## Cerebrospinal fluid of A30P alpha-synuclein transgenic mice at 18 versus 3 months of age

Mice expressing human A30P-mutant alpha-synuclein in neurons develop progressive alpha-synuclein pathology and neurodegeneration with age. Cerebrospinal fluid from 18-month-old transgenic mice, which have overt disease, was compared with that from 3-month-old transgenic mice by label-free mass spectrometry, so the contrast combines normal ageing with disease progression.

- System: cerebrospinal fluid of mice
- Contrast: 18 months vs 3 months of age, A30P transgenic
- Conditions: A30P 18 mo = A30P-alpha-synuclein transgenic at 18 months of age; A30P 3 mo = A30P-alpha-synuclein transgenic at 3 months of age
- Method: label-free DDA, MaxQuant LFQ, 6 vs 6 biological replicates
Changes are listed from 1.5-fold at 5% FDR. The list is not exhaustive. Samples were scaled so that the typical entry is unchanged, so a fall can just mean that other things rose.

Of 625 proteins tested, 100 were higher and 83 lower in “A30P 18 mo” than in “A30P 3 mo”.

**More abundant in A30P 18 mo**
Gene,Name,Fold,Replicates agreeing
Nefm,Neurofilament medium polypeptide,1100×,6/6
Ywhag,14-3-3 protein gamma,50×,6/6
Ighm,Immunoglobulin heavy constant mu,49×,6/6
Serpina3n,Serine protease inhibitor A3N,18×,6/6
Eno2,Gamma-enolase,15×,6/6
Gdi1,Rab GDP dissociation inhibitor alpha,15×,6/6
Hsp90aa1,Heat shock protein HSP 90-alpha,14×,6/6
Pgam1,Phosphoglycerate mutase 1,13×,6/6
SNCA,Alpha-synuclein,12×,6/6
Lcn2,Neutrophil gelatinase-associated lipocalin,11×,6/6
Aldoc,Fructose-bisphosphate aldolase C,10×,6/6
Sptbn1,"Spectrin beta chain, non-erythrocytic 1",8.3×,6/6
Syn1,Synapsin-1,8.2×,5/5
Lyz2,Lysozyme C-2,7.2×,5/6
Lag3,Lymphocyte activation gene 3 protein,7.1×,6/6
Acyp2,Acylphosphatase-2,6.9×,5/5
Ctsd,Cathepsin D,6.4×,6/6
Cd5l,CD5 antigen-like,6.2×,6/6
Pfn2,Profilin-2,6×,5/5
Ctsb,Cathepsin B,5.8×,6/6
C4b,Complement C4-B,5.3×,6/6
Ywhaz,14-3-3 protein zeta/delta,5.1×,6/6
Calm1,Calmodulin,5.1×,6/6
Wdr1,WD repeat-containing protein 1,4.8×,6/6
Dpysl2,Dihydropyrimidinase-related protein 2,4.5×,6/6
Apoe,Apolipoprotein E,4.4×,6/6
Ywhae,14-3-3 protein epsilon,4.4×,6/6
Ldhb,L-lactate dehydrogenase B chain,4.3×,6/6
C1qb,Complement C1q subcomponent subunit B,4.3×,6/6
Cotl1,Coactosin-like protein,4.2×,6/6
Apod,Apolipoprotein D,4.1×,6/6
A1bg,Alpha-1B-glycoprotein,4×,3/3
Fkbp1a,Peptidyl-prolyl cis-trans isomerase FKBP1A,4×,6/6
Cd44,CD44 antigen,3.8×,5/5
Cd14,Monocyte differentiation antigen CD14,3.7×,6/6
Chi3l1,Chitinase-3-like protein 1,3.6×,6/6
Ctsz,Cathepsin Z,3.6×,6/6
Igkc,Immunoglobulin kappa constant,3.5×,6/6
B2m,Beta-2-microglobulin,3.5×,6/6
Ly86,Lymphocyte antigen 86,3.5×,6/6
Arpc3,Actin-related protein 2/3 complex subunit 3,3.4×,3/3
Prdx6,Peroxiredoxin-6,3.4×,5/5
P06330,Ig heavy chain V region AC38 205.12,3.3×,6/6
C1qa,Complement C1q subcomponent subunit A,3.3×,6/6
A2m,Alpha-2-macroglobulin-P,3.3×,6/6
P01864,Ig gamma-2A chain C region secreted form,3.3×,6/6
Pkm,Pyruvate kinase PKM,3.3×,6/6
C1qc,Complement C1q subcomponent subunit C,3.2×,5/6
Atox1,Copper transport protein ATOX1,3.2×,6/6
Grn,Progranulin,3.1×,6/6
Ctsa,Lysosomal protective protein,2.9×,6/6
Hspa8,Heat shock cognate 71 kDa protein,2.9×,6/6
Pld3,5'-3' exonuclease PLD3,2.8×,6/6
Ywhaq,14-3-3 protein theta,2.8×,6/6
Psma5,Proteasome subunit alpha type-5,2.8×,6/6
Scrn1,Secernin-1,2.8×,3/3
Cxcl16,C-X-C motif chemokine 16,2.8×,6/6
Ppia,Peptidyl-prolyl cis-trans isomerase A,2.7×,6/6
Vcam1,Vascular cell adhesion protein 1,2.6×,6/6
Csf1r,Macrophage colony-stimulating factor 1 receptor,2.6×,6/6
Fabp5,Fatty acid-binding protein 5,2.5×,6/6
Cspg4,Chondroitin sulfate proteoglycan 4,2.5×,6/6
St13,Hsc70-interacting protein,2.4×,6/6
Pebp1,Phosphatidylethanolamine-binding protein 1,2.4×,6/6
C3,Complement C3,2.4×,6/6
Man2b1,Lysosomal alpha-mannosidase,2.3×,6/6
Prcp,Lysosomal Pro-X carboxypeptidase,2.2×,6/6
Colec12,Collectin-12,2.1×,6/6
Pcp4,Calmodulin regulator protein PCP4,2.1×,6/6
Ctss,Cathepsin S,2.1×,6/6
Ctsh,Pro-cathepsin H,2.1×,4/4
Pla2g7,Platelet-activating factor acetylhydrolase,2×,6/6
Rnaset2,Ribonuclease T2,2×,6/6
Spp1,Osteopontin,2×,6/6
Agt,Angiotensinogen,2×,6/6
Lgals3bp,Galectin-3-binding protein,1.9×,6/6
Clu,Clusterin,1.9×,6/6
Ang,Angiogenin,1.8×,6/6
Man2b2,Epididymis-specific alpha-mannosidase,1.8×,6/6
Itih4,"Inter alpha-trypsin inhibitor, heavy chain 4",1.7×,6/6
Got1,"Aspartate aminotransferase, cytoplasmic",1.7×,5/6
Aldoa,Fructose-bisphosphate aldolase A,1.7×,6/6
Hspg2,Basement membrane-specific heparan sulfate proteoglycan core protein,1.7×,6/6
Ifnar2,Interferon alpha/beta receptor 2,1.7×,6/6
Htra1,Serine protease HTRA1,1.7×,6/6
Ctbs,Di-N-acetylchitobiase,1.6×,6/6
Ecm1,Extracellular matrix protein 1,1.6×,6/6
Pros1,Vitamin K-dependent protein S,1.6×,6/6
Lum,Lumican,1.6×,6/6
Psap,Prosaposin,1.5×,6/6
Lman2,Vesicular integral-membrane protein VIP36,1.5×,6/6
Lcat,Phosphatidylcholine-sterol acyltransferase,1.5×,5/5
Dag1,Dystroglycan 1,1.5×,6/6

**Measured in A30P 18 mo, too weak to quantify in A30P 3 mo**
Symbol,Description,Replicates detected
Nefl,Neurofilament light polypeptide,6/6
Lyz1,Lysozyme C-1,6/6
Jchain,Immunoglobulin J chain,5/6
Map1a,Microtubule-associated protein 1A,6/6
Map1b,Microtubule-associated protein 1B,6/6
Trem2,Triggering receptor expressed on myeloid cells 2,6/6
Gpnmb,Transmembrane glycoprotein NMB,6/6

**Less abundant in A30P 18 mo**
Gene,Name,Fold,Replicates agreeing
Col1a1,Collagen alpha-1(I) chain,2.7×,6/6
Hcrt,Hypocretin neuropeptide precursor,2.7×,6/6
Crip1,Cysteine-rich protein 1,2.4×,4/4
Metrn,Meteorin,2.4×,6/6
Gkn3,Gastrokine-3,2.3×,3/3
Col1a2,Collagen alpha-2(I) chain,2.3×,6/6
Frrs1l,DOMON domain-containing protein FRRS1L,2.2×,6/6
Myoc,Myocilin,2.2×,6/6
Rnase1,Ribonuclease pancreatic,2.2×,6/6
Sorl1,Sortilin-related receptor,2.2×,6/6
Cartpt,Cocaine- and amphetamine-regulated transcript protein,2.1×,5/5
Scn4b,Sodium channel regulatory subunit beta-4,2.1×,3/3
Spock2,Testican-2,2.1×,6/6
Penk,Proenkephalin-A,2.1×,6/6
Chgb,Secretogranin-1,2.1×,6/6
Tyro3,Tyrosine-protein kinase receptor TYRO3,2.1×,4/4
Col3a1,Collagen alpha-1(III) chain,2.1×,6/6
Clstn3,Calsyntenin-3,2×,6/6
Ncan,Neurocan core protein,2×,6/6
Chga,Chromogranin-A,2×,6/6
Fbn1,Fibrillin-1,2×,2/2
Tmem132a,Transmembrane protein 132A,2×,6/6
Ptprn2,Receptor-type tyrosine-protein phosphatase N2,1.9×,6/6
Pdia3,Protein disulfide-isomerase A3,1.9×,6/6
Tnfrsf21,Tumor necrosis factor receptor superfamily member 21,1.9×,6/6
Scg2,Secretogranin-2,1.9×,6/6
Fxyd2,Sodium/potassium-transporting ATPase subunit gamma,1.9×,5/5
Prrt3,Proline-rich transmembrane protein 3,1.9×,6/6
Ecrg4,Augurin,1.9×,6/6
Nptx1,Neuronal pentraxin-1,1.8×,6/6
Sema7a,Semaphorin-7A,1.8×,6/6
Sorcs3,VPS10 domain-containing receptor SorCS3,1.8×,5/5
Enpp2,Autotaxin,1.8×,6/6
Pcsk1,Neuroendocrine convertase 1,1.8×,5/5
Lrrc4b,Leucine-rich repeat-containing protein 4B,1.8×,4/4
Nell2,Protein kinase C-binding protein NELL2,1.8×,6/6
Adamts2,A disintegrin and metalloproteinase with thrombospondin motifs 2,1.8×,6/6
Igfbp5,Insulin-like growth factor-binding protein 5,1.8×,6/6
Cacna2d1,Voltage-dependent calcium channel subunit alpha-2/delta-1,1.8×,6/6
Pcsk1n,ProSAAS,1.7×,6/6
Nptxr,Neuronal pentraxin receptor,1.7×,6/6
Igf1,Insulin-like growth factor 1,1.7×,6/6
Clec3b,Tetranectin,1.7×,6/6
Clstn1,Calsyntenin-1,1.7×,6/6
Lama4,Laminin subunit alpha-4,1.7×,4/4
Epha4,Ephrin type-A receptor 4,1.6×,6/6
Spock3,Testican-3,1.6×,4/4
Ccn3,CCN family member 3,1.6×,6/6
Scg5,Neuroendocrine protein 7B2,1.6×,6/6
Crtac1,Cartilage acidic protein 1,1.6×,6/6
Pdyn,Proenkephalin-B,1.6×,6/6
Pam,Peptidyl-glycine alpha-amidating monooxygenase,1.6×,6/6
L1cam,Neural cell adhesion molecule L1,1.6×,6/6
Thy1,Thy-1 membrane glycoprotein,1.6×,6/6
Serpini1,Neuroserpin,1.6×,6/6
Sez6,Seizure protein 6,1.6×,6/6
Ache,Acetylcholinesterase,1.6×,5/5
Reln,Reelin,1.6×,6/6
Igfbp3,Insulin-like growth factor-binding protein 3,1.6×,6/6
Robo1,Roundabout homolog 1,1.6×,6/6
Cntn4,Contactin-4,1.6×,4/4
Adgrl1,Adhesion G protein-coupled receptor L1,1.6×,5/5
Npdc1,Neural proliferation differentiation and control protein 1,1.6×,6/6
Nicol1,NELL2-interacting cell ontogeny regulator 1,1.6×,4/4
Gfra2,GDNF family receptor alpha-2,1.6×,6/6
Adamts4,A disintegrin and metalloproteinase with thrombospondin motifs 4,1.6×,6/6
Bcan,Brevican core protein,1.6×,6/6
Nrxn1,Neurexin-1,1.6×,6/6
Atp6ap2,Renin receptor,1.6×,6/6
Dpt,Dermatopontin,1.6×,6/6
Cspg5,Chondroitin sulfate proteoglycan 5,1.6×,4/4
Pnoc,Prepronociceptin,1.6×,6/6
Fam3c,Protein FAM3C,1.6×,6/6
Slc39a6,Zinc transporter ZIP6,1.6×,3/3
Gpr37,Prosaposin receptor GPR37,1.6×,6/6
Nid1,Nidogen-1,1.6×,6/6
F5,Coagulation factor V,1.5×,6/6
Lsamp,Limbic system-associated membrane protein,1.5×,6/6
Ttr,Transthyretin,1.5×,6/6
Sorcs1,VPS10 domain-containing receptor SorCS1,1.5×,4/4
Edn3,Endothelin-3,1.5×,5/5
Coch,Cochlin,1.5×,6/6
Omg,Oligodendrocyte-myelin glycoprotein,1.5×,5/5

Neurofilaments, 14-3-3 proteins, glycolytic enzymes and other neuronal cytosolic proteins rise, together with microglial and lysosomal markers such as Trem2, Gpnmb, cathepsins and complement C1q. Immunoglobulin M and J chain also increase, a change typical of ageing. Collagens and several neuronal secreted proteins such as chromogranins and proenkephalin are lower in the older mice.